## Sus scrofa Riboflavin kinase (RFK) [A0A287AGZ9]

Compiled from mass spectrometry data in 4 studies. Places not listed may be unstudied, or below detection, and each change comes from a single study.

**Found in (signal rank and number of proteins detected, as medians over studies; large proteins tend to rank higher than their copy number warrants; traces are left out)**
- ileum	#1600 of 3300 (1 study)
- proximal colon	#1700 of 3500 (1 study)
- pancreatic ductal organoids	#4000 of 8300 (1 study)
- liver	#3500 of 5600 (1 study)

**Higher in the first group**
- longissimus dorsi muscle of large-body Lijiang pigs | 6 months vs 0 months old, large-body Lijiang pigs | 41-fold (n=3)
- longissimus dorsi muscle of small-body Lijiang pigs | 6 months vs 0 months old, small-body Lijiang pigs | 8.2-fold (n=3)

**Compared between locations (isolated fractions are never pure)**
- gastrointestinal mucus of adult pig | jejunum vs proximal colon | 1.4-fold lower (n=3)